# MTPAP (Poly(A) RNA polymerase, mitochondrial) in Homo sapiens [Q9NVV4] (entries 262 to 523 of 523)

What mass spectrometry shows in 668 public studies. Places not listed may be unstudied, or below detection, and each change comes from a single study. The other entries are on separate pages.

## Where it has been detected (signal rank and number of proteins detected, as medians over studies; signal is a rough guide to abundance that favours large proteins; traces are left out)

- LUHMES cells: rank 2800 of 4700 (2 studies, 2200 to 3400)
- OKF6/TERT1 cells: rank 2600 of 4100 (1 study)
- A2780 cells: rank 3500 of 7300 (3 studies, 3300 to 4300)
- acute myeloid leukemia cells: rank 2700 of 4300 (1 study)
- adrenal gland: rank 3400 of 6900 (2 studies, 2900 to 3800)
- brain: rank 3200 of 6300 (1 study)
- H4 cells: rank 2900 of 5100 (1 study)
- LP-1 cells: rank 3700 of 8100 (1 study)
- right atrium: rank 3000 of 5200 (2 studies, 2900 to 3000)
- IGROV1 cells: rank 3000 of 5200 (1 study)
- temporal artery: rank 2700 of 4200 (1 study)
- trophectoderm-like cells: rank 3900 of 8600 (1 study)
- MM6 cells: rank 3200 of 5900 (1 study)
- Hep3B2.1-7 cells: rank 3400 of 6600 (1 study)
- CD34+ hematopoietic stem/progenitor cells: rank 3500 of 7000 (1 study)
- SKOV3-IP1 cells: rank 3300 of 6300 (1 study)
- Flp-In 293 cells: rank 3600 of 7700 (1 study)
- stem cell-derived cardiomyocyte aggregates: rank 2600 of 4000 (1 study)
- valve interstitial cells: rank 3600 of 7600 (1 study)
- testis: rank 3200 of 5700 (1 study)
- esophagus: rank 3200 of 5900 (2 studies, 3100 to 3300)
- SW1990 cells: rank 3500 of 7000 (1 study)
- Mono-Mac-6 cells: rank 3300 of 6000 (1 study)
- iPSC-derived astrocytes: rank 3500 of 6800 (3 studies, 1300 to 4100)
- DAOY cells: rank 3500 of 7000 (1 study)
- mobilized peripheral blood CD34+ cells: rank 3800 of 8300 (1 study)
- Caco-2 cells: rank 2800 of 4500 (3 studies, 2300 to 3000)
- colon cancer cells: rank 3300 of 6100 (1 study)
- CD8+ CAR-T cells: rank 3400 of 6400 (1 study)
- pancreatic islets: rank 3500 of 6900 (1 study)
- neural progenitor cells: rank 3600 of 7300 (3 studies, 1900 to 4000)
- left ventricle: rank 3400 of 6200 (3 studies, 3100 to 3700)
- skin tumor: rank 3400 of 6500 (1 study)
- SK-N-SH cells (Homo sapiens with Severe acute respiratory syndrome coronavirus 2): rank 2900 of 4600 (1 study)
- Ishikawa cells: rank 3500 of 6800 (1 study)
- iPSC-derived myoblasts: rank 3200 of 5700 (1 study)
- umbilical vein endothelial cells: rank 3300 of 5900 (3 studies, 2500 to 4000)
- MDA-MB-468 cells: rank 3500 of 6700 (3 studies, 1700 to 4400)
- H441 cells: rank 3800 of 7700 (2 studies, 3700 to 3900)
- liver metastasis: rank 3600 of 7000 (1 study)
- pancreas: rank 3400 of 6300 (2 studies, 3300 to 3600)
- HFFF-TERT fibroblasts (Homo sapiens with human cytomegalovirus): rank 3300 of 5800 (1 study)
- breast tumor: rank 3300 of 5700 (2 studies, 2900 to 3700)
- WM239A cells: rank 3700 of 7200 (1 study)
- HPNE cells: rank 3100 of 4900 (1 study)
- ES-2 cells: rank 3000 of 4800 (1 study)
- SEM cells: rank 3900 of 8100 (1 study)
- RPMI-8226 cells: rank 3400 of 6200 (2 studies, 3400 to 3500)
- iPSC-derived endothelial cells: rank 3600 of 6700 (1 study)
- iPSC-derived neuronal cells: rank 3800 of 7600 (1 study)
- T cells: rank 3000 of 4600 (2 studies, 2400 to 3500)
- Hs 578T cells: rank 3300 of 5800 (1 study)
- intestinal epithelial cell monolayers: rank 3300 of 5500 (1 study)
- iPSC-derived microglia: rank 3600 of 6700 (2 studies, 3500 to 3700)
- leukemic stem/progenitor cells: rank 3900 of 7800 (1 study)
- pleura: rank 3300 of 5500 (1 study)
- ARPE-19 cells: rank 4000 of 8300 (1 study)
- HBEC3-KT cells: rank 3000 of 4600 (1 study)
- hESC-derived organoids: rank 3800 of 7200 (1 study)
- craniopharyngioma: rank 3200 of 5300 (1 study)
- kidney: rank 3300 of 5400 (2 studies, 3000 to 3600)
- cardiac organoids: rank 3200 of 5200 (2 studies, 2500 to 3900)
- kidney cortex: rank 3500 of 6200 (1 study)
- left atrium: rank 3300 of 5300 (1 study)
- organotypic epidermis: rank 3700 of 6700 (1 study)
- heart: rank 3000 of 4400 (1 study)
- A375 cells: rank 3500 of 6100 (7 studies, 3000 to 5500)
- pericytes: rank 3700 of 6500 (1 study)
- lung tumor: rank 3700 of 6600 (3 studies, 750 to 4000)
- VCaP cells: rank 3800 of 7100 (1 study)
- pluripotent stem cells: rank 3400 of 5600 (1 study)
- granulosa cells: rank 3100 of 4600 (1 study)
- SNU-423 cells: rank 3700 of 6600 (1 study)
- THP-1 cells (Homo sapiens with Semliki Forest virus): rank 3200 of 4900 (1 study)
- KURAMOCHI cells: rank 3300 of 5100 (1 study)
- AML blasts: rank 3500 of 5800 (2 studies)
- cancer-associated fibroblasts: rank 3800 of 6700 (2 studies, 3500 to 4000)
- liver: rank 3500 of 5600 (5 studies, 2900 to 4300)
- 22Rv1 cells: rank 3300 of 5200 (5 studies, 1800 to 3400)
- pancreatic tumor: rank 4200 of 8200 (2 studies, 4000 to 4400)
- glioblastoma cells: rank 4300 of 8700 (2 studies, 3500 to 5200)
- KMS-34 cells: rank 3200 of 4700 (1 study)
- GAMG cells: rank 3900 of 7000 (2 studies, 3600 to 4300)
- CaOV3 cells: rank 3400 of 5000 (1 study)
- medulloblastoma: rank 4000 of 7200 (1 study)
- prefrontal cortex: rank 4400 of 8500 (1 study)
- patient-derived tumoroids: rank 3900 of 6600 (1 study)
- Capan-2 cells: rank 3400 of 4900 (1 study)
- HPAF-II cells: rank 3400 of 4900 (1 study)
- PL-21 cells: rank 3600 of 5700 (1 study)
- skin organoid epidermis: rank 4000 of 7100 (1 study)
- pancreatic cancer cells: rank 3800 of 6300 (3 studies, 1500 to 4200)
- LM3 cells: rank 3500 of 5300 (1 study)
- cerebral cortex: rank 3800 of 6200 (2 studies, 3000 to 4600)
- retinal pigment epithelium: rank 4100 of 7100 (1 study)
- cerebral organoids: rank 4200 of 7500 (3 studies, 1700 to 4900)
- differentiated neural progenitor cells: rank 3800 of 5900 (1 study)
- ovarian tumor: rank 4200 of 7300 (3 studies, 3000 to 4500)
- pericytes (Homo sapiens with Human immunodeficiency virus 1 with Severe acute respiratory syndrome coronavirus 2): rank 4000 of 6500 (1 study)
- exocrine pancreas: rank 3700 of 5800 (2 studies, 3100 to 4400)
- AMO-1 cells: rank 3600 of 5300 (1 study)
- pericytes (Homo sapiens with Severe acute respiratory syndrome coronavirus 2): rank 4000 of 6500 (1 study)
- endothelial colony forming cells: rank 4600 of 8300 (1 study)
- A549 cells (Homo sapiens with Influenza B virus): rank 3700 of 5300 (1 study)
- fibroblasts (Homo sapiens with Murine respirovirus): rank 4300 of 7300 (1 study)
- induced hepatocytes: rank 3900 of 5900 (1 study)
- jejunal enterocytes: rank 4000 of 6200 (1 study)
- skin fibroblasts: rank 3900 of 5800 (2 studies, 1800 to 6000)
- iPSC-derived neurons: rank 4400 of 7400 (4 studies, 1900 to 5400)
- colorectal tumor: rank 5100 of 10000 (1 study)
- double-positive cells: rank 3900 of 5800 (1 study)
- exocrine pancreas parenchyma: rank 3900 of 5900 (1 study)
- dermal fibroblasts: rank 3900 of 5900 (1 study)
- glioma stem cells: rank 4300 of 7000 (1 study)
- aortic endothelial cells: rank 4800 of 8600 (1 study)
- dermal microvascular endothelial cells: rank 4200 of 6700 (2 studies, 3600 to 4800)
- blastocyst: rank 3900 of 5800 (1 study)
- EGI-1 cells: rank 3900 of 5800 (1 study)
- microglia: rank 4400 of 7200 (1 study)
- Ewing sarcoma cells: rank 4500 of 7300 (1 study)
- colon goblet cells: rank 4300 of 6800 (1 study)
- brain endothelial cells: rank 4900 of 8500 (1 study)
- lentoid bodies: rank 4900 of 8700 (1 study)
- midbrain organoids: rank 4200 of 6300 (1 study)
- neurons: rank 4000 of 5800 (1 study)
- jejunal enteroids: rank 4400 of 6700 (1 study)
- lung endothelial cells: rank 5000 of 8500 (1 study)
- colon organoids: rank 4700 of 7500 (1 study)
- kidney endothelial cells: rank 5100 of 8500 (1 study)
- MD55A3 cells: rank 4800 of 7700 (1 study)
- MelJuSo cells: rank 4500 of 6700 (1 study)
- blood outgrowth endothelial cells: rank 5100 of 8300 (1 study)
- metastatic pancreatic ductal adenocarcinoma tumor: rank 4700 of 7000 (1 study)
- placenta barrier model: rank 4700 of 7000 (1 study)
- liver endothelial cells: rank 5300 of 8400 (1 study)
- LM2 cells: rank 5000 of 7400 (1 study)
- HMC3 cells: rank 5200 of 8100 (2 studies, 5000 to 5400)
- Merkel cell carcinoma xenograft tumor (Homo sapiens with Mus musculus): rank 6000 of 11000 (1 study)
- IMR-90 cells: rank 5000 of 7500 (1 study)
- cardiac endothelial cells: rank 5400 of 8400 (1 study)
- head and neck squamous cell carcinoma tumor: rank 6300 of 9200 (1 study)

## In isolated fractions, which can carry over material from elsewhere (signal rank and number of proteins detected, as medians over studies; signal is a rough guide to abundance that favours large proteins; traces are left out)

- HEK293 cells, polysome fractions 11-20: rank 65 of 2300 (1 study)
- MCF-12F cells, mitochondria: rank 93 of 2100 (1 study)
- K562 cells, mitochondria: rank 240 of 3100 (1 study)
- SH-SY5Y cells, mitochondria: rank 410 of 3000 (1 study)
- HCT116 cells, mitochondria: rank 330 of 1900 (2 studies, 250 to 410)
- U2OS cells, mitochondria: rank 410 of 2100 (1 study)
- LAPC-4 cells, extracellular vesicles: rank 800 of 5600 (1 study)
- HAP1 cells, mitochondria: rank 570 of 2700 (1 study)
- HEK293 cells, polysome fractions 9-10: rank 600 of 2900 (1 study)
- HEK293 cells, mitochondria: rank 640 of 3100 (6 studies, 410 to 1300)
- HAP1 cells, nucleus: rank 600 of 2400 (1 study)
- HEK293 cells, nucleoplasm: rank 850 of 4000 (1 study)
- HEK293T cells, mitochondria: rank 770 of 2800 (1 study)
- PC-3 cells, membranes: rank 1200 of 4600 (1 study)
- HEK293 cells, Sarkosyl-soluble fraction: rank 990 of 3300 (1 study)

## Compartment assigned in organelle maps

- mitochondrion: U2OS cells, NCI-H1568 cells, Flp-In 293 cells, MRC-5 cells, fibroblasts, HEK293 cells, SGBS adipocytes, THP-1 cells, iNeurons, CFBE41o- cells, A549 cells

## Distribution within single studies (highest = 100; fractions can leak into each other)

- biliary tract cancer cell lines 100, soft tissue cancer cell lines 48, ovary cancer cell lines 47, large intestine cancer cell lines 42, down to haematopoietic and lymphoid cancer cell lines 28
- HCC70 cells 100, HCC1937 cells 92, BT-549 cells 86, HCC1187 cells 82, down to SK-BR-3 cells 52
- HCC2157 cells 100, HCC1599 cells 49, SUM185PE cells 48, BT-549 cells 46, down to MDA-MB-468 cells 32
- Kasumi-1 cells 100, PLB-985 cells 99, HL-60 cells 81, HEL92.1.7 cells 72, down to PL-21 cells 24
- SH-4 cells 100, RPMI-7951 cells 76, SK-MEL-1 cells 73, G-361 cells 50, down to SK-MEL-3 cells 33
- KYSE-270 cells 100, SU.86.86 cells 28, TT cells 27, COR-L24 cells 24
- HCT116 cells 100, U2OS cells 77, HEK293T cells 61, RPE1 cells 40
- PLC/PRF/5 cells 100, PH5CH hepatocytes 98, HepG2 cells 85, HLF cells 65, down to SNU-182 cells 40
- NCI-H2030 cells 100, Jurkat cells 78, A431 cells 69, BLM cells 66, down to LPS141 cells 31
- AsPC-1 cells 100, MIA PaCa-2 cells 52, PANC-1 cells 50, HPAC cells 34, down to Panc 10.05 cells 17
- PH5CM-LTb1 cells 100, PLC/PRF/5 cells 97, PH5CH cells 95, HepG2 cells 83, down to SNU-182 cells 39
- GIN8 cells 100, astrocytes 90, GIN28 cells 79, GIN31 cells 28
- MCF-12F cells mitochondria 100, T47D cells mitochondria 8, MDA-MB-231 cells mitochondria 3
- MOLM-16 cells 100, K562 cells 98, NOMO-1 cells 46
- fractions of HEK293T cells: whole 100, SEC61b-positive ER membrane vesicles 26, microsomes 20
- fractions of MDA-MB-231 cells: motile vesicles 100, blebbisomes 57, large extracellular vesicles 32, small extracellular vesicles 3

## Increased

- PRDX6 knockdown vs control siRNA, in human A549 lung carcinoma cells: 2.1-fold (n=3)
- PRDX6 knockdown vs control siRNA, both with 4 Gy ionizing radiation, in human A549 lung carcinoma cells: 1.5-fold (n=3)
- EBV infection (2 days) vs uninfected, in primary B cells isolated from human peripheral blood and cultured: 1.6-fold (n=3)
- EBV infection (4 days) vs uninfected, in primary B cells isolated from human peripheral blood and cultured: 1.9-fold (n=3)
- EBV infection (7 days) vs uninfected, in primary B cells isolated from human peripheral blood and cultured: 1.7-fold (n=3)
- EBV infection (14 days) vs uninfected, in primary B cells isolated from human peripheral blood and cultured: 1.5-fold (n=3)
- 90 days of differentiation vs undifferentiated stem cells, in human neocortex-derived neuroepithelial stem cell cultures: 3.8-fold (n=3)
- rosiglitazone vs solvent control, in adipocytes differentiated in culture from stromal vascular fraction cells of human subcutaneous adipose tissue: 2.4-fold (n=7)
- MERS-CoV infection (24 h) vs mock, in human Huh7 hepatoma cells: 1.4-fold (n=3)
- iPSC 201B7 vs parental dermal fibroblasts, in human induced pluripotent stem cells 201B7 vs human dermal fibroblasts HDF1388 in culture: quantified only in iPSC (n=3)
- hepatocellular carcinoma tumor vs adjacent non-tumor tissue, in liver tissue from patients with hepatocellular carcinoma: 2-fold (n=124)
- MALAT1 knockdown vs negative control, in human LM3 hepatocellular carcinoma cells: 2.2-fold (n=3)
- LNCaP prostate cancer cells vs benign RWPE-1 cells, both in MEM, in human LNCaP prostate cancer cells vs human RWPE-1 benign prostate epithelial cells: 1.7-fold (n=3)
- TNF (24 h) vs untreated, in cultured human lung microvascular endothelial cells: 2.7-fold (n=3)
- tamoxifen-resistant (TAMR) vs parental, both serum-starved and unstimulated, in human MCF7 breast cancer cells: 1.5-fold (n=3)
- IGF1 supplementation vs none, day 9 of differentiation, in primary human myotubes differentiated in culture from skeletal muscle myoblasts in serum-free medium: 1.7-fold (n=4)
- STAU1 knockdown vs control, in human RD embryonal rhabdomyosarcoma cells: 1.5-fold (n=3)
- retinoic acid in 10% FBS for 6 days vs undifferentiated, in human SH-SY5Y neuroblastoma cells: 2.8-fold (n=3)
- retinoic acid in 3% FBS for 6 days vs undifferentiated, in human SH-SY5Y neuroblastoma cells: 2.2-fold (n=3)

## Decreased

- 24 h after induction vs uninduced, both DMSO vehicle, in chromatin fraction of human BLaER1 cells: 1.9-fold (n=3)
- prototypic OROV BeAn infection vs mock, in brain organoids derived from human induced pluripotent stem cells: 1.6-fold (n=3)
- IMT1 (48 h) vs untreated, in cultured human cancer cells: 1.4-fold (n=5)
- IMT1 (96 h) vs untreated, in cultured human cancer cells: 1.7-fold (n=5)
- cortical organoids (IDMA medium) vs undifferentiated iPSCs, in 10-week cortical organoids differentiated from human induced pluripotent stem cells vs human induced pluripotent stem cells (UCLiOO017-A-1 line): 3.4-fold (n=3)
- GC7 vs untreated, in human DU145 prostate cancer cells: 1.8-fold (n=3)
- embryoid body differentiation vs undifferentiated stem cells, in embryoid bodies differentiated from human HS980 embryonic stem cells vs human HS980 embryonic stem cells: 1.5-fold (n=3)
- USP18 knockout vs wild type, both treated with IFN, in human HAP1 cells: 1.6-fold (n=3)
- CSC-enriched spheroids in serum-free 3D culture vs adherent parental cells in serum-containing medium, in human HCT116 colorectal cancer cells: 4-fold (n=3)
- elesclomol with CuCl2 vs vehicle (DMSO), in human HT-1080 fibrosarcoma cells: 2.1-fold (n=3)
- PSTK knockout vs wild type, both treated with BSO, in human HT-1080 cells: quantified only in wild type + BSO (n=5)
- 25 µM mitragynine (24 h) vs DMSO vehicle, in human HT-29 colorectal adenocarcinoma cells: 2-fold (n=5)
- induced hepatocytes vs iPSCs, both control, in induced hepatocytes differentiated from human iPSCs in culture vs human induced pluripotent stem cells: 2.3-fold (n=5)
- day 6 vs day 0 of neuronal differentiation, in H9 human embryonic stem cells differentiating into induced neurons by NGN2 induction: 1.5-fold (n=2)
- day 8 vs day 0 of neuronal differentiation, in H9 human embryonic stem cells differentiating into induced neurons by NGN2 induction: 1.8-fold (n=2)
- day 10 vs day 0 of neuronal differentiation, in H9 human embryonic stem cells differentiating into induced neurons by NGN2 induction: 1.8-fold (n=2)
- day 12 vs day 0 of neuronal differentiation, in H9 human embryonic stem cells differentiating into induced neurons by NGN2 induction: 2-fold (n=2)
- day 7 of neuronal induction vs undifferentiated iPSCs, in human iPSC-derived cells carrying doxycycline-inducible NGN2, cultured feeder-free: 1.6-fold (n=3)
- day 14 of neuronal induction vs undifferentiated iPSCs, in human iPSC-derived cells carrying doxycycline-inducible NGN2, cultured feeder-free: 1.6-fold (n=3)
- lesional psoriasis skin vs healthy control skin, in laser-microdissected inner epidermis (excluding stratum corneum) of human skin biopsies: 1.5-fold (n=8)
- day 7 of neuronal differentiation vs undifferentiated iPSCs, in human KOLF2.1J iPSCs differentiated into neurons in culture: 1.8-fold (n=5)
- day 10 of neuronal differentiation vs undifferentiated iPSCs, in human KOLF2.1J iPSCs differentiated into neurons in culture: 2.6-fold (n=5)
- day 14 of neuronal differentiation vs undifferentiated iPSCs, in human KOLF2.1J iPSCs differentiated into neurons in culture: 3.3-fold (n=5)
- day 21 of neuronal differentiation vs undifferentiated iPSCs, in human KOLF2.1J iPSCs differentiated into neurons in culture: 3.6-fold (n=5)
- day 28 of neuronal differentiation vs undifferentiated iPSCs, in human KOLF2.1J iPSCs differentiated into neurons in culture: 5.7-fold (n=5)
- day 9 of differentiation vs day 0 iPSCs, in human Ff-I01 iPSCs differentiated into hepatocyte-like cells in 2D culture: 1.4-fold (n=3)
- day 21 of differentiation vs day 0 iPSCs, in human Ff-I01 iPSCs differentiated into hepatocyte-like cells in 2D culture: 1.4-fold (n=3)
- chronic BRAF-inhibitor resistant vs parental, both DMSO-treated, in human K029A melanoma cells: 1.5-fold (n=3)
- day 15 of differentiation vs day 0, wild type, in human LUHMES cells differentiated towards neurons in culture: 2-fold (n=3)
- TGF-β1 (10 days) vs untreated, in human MCF10A cells: 1.3-fold (n=2)
- TR-57 (150 nM, 48 h) vs DMSO vehicle, in human MDA-MB-231 triple-negative breast cancer cells: 2.2-fold (n=11)
- day 10 vs day 1 of differentiation, without IGF1, in primary human myotubes differentiated in culture from skeletal muscle myoblasts in serum-free medium: 1.9-fold (n=4)
- 5 uM brequinar (7 days) vs DMSO, in human PaTu-8902 pancreatic cancer cells: 1.5-fold (n=3)
- PC3 prostate cancer cells vs benign RWPE-1 cells, both in MEM, in human PC3 prostate cancer cells vs human RWPE-1 benign prostate epithelial cells: 1.5-fold (n=3)
- day 3 vs day 0 of neuronal induction, 2D culture, in human ReNcell neural stem cells differentiated into neurons: 1.4-fold (n=2)
- day 8 vs day 0 of neuronal induction, 2D culture, in human ReNcell neural stem cells differentiated into neurons: 1.4-fold (n=2)
- day 18 vs day 0 of neuronal induction, 2D culture, in human ReNcell neural stem cells differentiated into neurons: 1.3-fold (n=2)
- palbociclib alone (enlarged) vs palbociclib plus Torin1 for 6 days, in human RPE1 cells arrested in G1 with palbociclib: 1.3-fold (n=3)
- CTCF degradation by IAA (48 h) vs untreated, in human SEM B-cell acute lymphoblastic leukemia cells carrying an auxin-inducible degron on CTCF: 1.4-fold (n=3)
- 10 µM TBBPA vs DMSO (8 days), in in vitro differentiated human SGBS adipocytes: 1.5-fold (n=4)
- differentiated vs undifferentiated, wild type, in human SH-SY5Y neuroblastoma cells: 1.5-fold (n=3)
- Bardoxolone vs DMSO, in human U2OS cells: 1.5-fold (n=4)
- etoposide-resistant WERI-ETOR vs parental WERI-RB1, in human WERI-RB1 retinoblastoma cells: 2.5-fold (n=5)

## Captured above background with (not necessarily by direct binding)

- anti-PP4C vs IgG, control shRNA, in immunoprecipitates from human 59M ovarian cancer cells: quantified only in ctrl PP4C IP (n=3)
- 3xFLAG-AMBRA1 pull-down vs 3xFLAG alone, in anti-FLAG pull-downs from human BT-12 atypical teratoid rhabdoid tumor cells: 3-fold (n=5)
- 3xFLAG-AMBRA1 pull-down vs 3xFLAG alone, both with pevonedistat, in anti-FLAG pull-downs from human BT-16 atypical teratoid rhabdoid tumor cells: 2.6-fold (n=5)
- LNA phosphorothioate SSO pull-down vs beads alone, in streptavidin bead pull-downs from lysates of differentiated human KM571 muscle cells: quantified only in LNA SSO (n=3)
- anti-p62 immunoprecipitation vs IgG control, trisomy 13 cells with bafilomycin A1, in immunoprecipitates from human HCT116 colon carcinoma cells: quantified only in 13/3 p62 BafA1 (n=4)
- L444P GCase pull-down vs empty vector control, in anti-FLAG pull-downs from human Flp-In T-REx HEK293 cells inducibly expressing V5-FLAG-tagged GCase or empty vector: 3.6-fold (n=2)
- GTPBP8-BirA* vs mitochondrial targeting sequence-BirA* control, in streptavidin pull-downs of biotinylated proteins from mitochondria of human HEK293 Flp-In T-REx cells expressing BirA* fusions: 3.9-fold (n=3)
- MTS-APEX2 labelling pull-down vs negative control, in streptavidin pull-downs of biotin-labelled proteins from human HEK293 cells expressing mitochondrial matrix-targeted APEX2: 34-fold (n=3)
- RAB5C-SAMM50 split-TurboID vs SAMM50 C-terminal half alone, both with Twinkle K319E expression, in streptavidin pull-downs of biotinylated proteins from human HEK293 cells expressing split-TurboID constructs: quantified only in RAB5C-SAMM50 split (n=4)
- RIPK2-miniTurbo pull-down vs GFP-miniTurbo, both DMSO, in streptavidin pull-downs of miniTurbo proximity labelling in human Flp-In T-REx 293 cells: 2.1-fold (n=3)
- PRICKLE2 miniTurboID vs miniTurboID alone, in streptavidin pull-downs of biotinylated proteins from human HEK293 T-REx cells expressing miniTurboID-V5: 3.7-fold (n=5)
- PRICKLE3 miniTurboID vs miniTurboID alone, in streptavidin pull-downs of biotinylated proteins from human HEK293 T-REx cells expressing miniTurboID-V5: 3.6-fold (n=5)
- G3BP1-APEX vs NES-APEX pull-down, both with DMSO and arsenate stress, in streptavidin pull-downs of APEX-biotinylated proteins from tetracycline-induced human U2OS cells under sodium arsenate stress: 2.5-fold (n=3)
- G3BP1-APEX vs NES-APEX pull-down, both with QUMA-1 and arsenate stress, in streptavidin pull-downs of APEX-biotinylated proteins from tetracycline-induced human U2OS cells under sodium arsenate stress: 5-fold (n=4)

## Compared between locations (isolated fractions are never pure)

- cancer-associated fibroblasts vs cancer cell lines, in Homo sapiens: 2-fold lower (n=3)
- nucleus vs cytosol, resting cells, in Homo sapiens CD4+ T cells: 6-fold higher (n=3)
- isolated cerebral vessels vs bulk cortical tissue, in cortical brain tissue of healthy adult humans: 2.9-fold higher (n=4)
- nucleus vs cytoplasm in mock-infected cells, in Homo sapiens cultured cells: 7.3-fold higher (n=4)
- fibroblasts vs iPSCs, in Homo sapiens: 1.6-fold lower (n=3)
- foreskin fibroblasts vs H9 embryonic stem cells, in Homo sapiens: 1.7-fold lower (n=3)
- foreskin fibroblasts vs HS980 embryonic stem cells, in Homo sapiens: 1.5-fold lower (n=3)
- microsomes vs cell lysate, in human HEK293T cells expressing cleavable epitope-tagged SEC61b: 4.9-fold lower (n=3)
- HLE cells vs PH5CH hepatocytes, in Homo sapiens: 1.7-fold lower (n=3)
- HUVECs vs iPSCs, in Homo sapiens: 1.7-fold lower (n=3)
- 100,000 g pellet vs 10,000 g pellet, in extracellular vesicles from conditioned medium of human Jurkat cells: quantified only in 10K pellet (n=3)
- MoVes vs small EVs, in extracellular vesicles from human MDA-MB-231 breast cancer cells: 35-fold higher (n=3)
- islets vs exocrine tissue, non-pregnant, in Homo sapiens: 1.5-fold higher (n=6)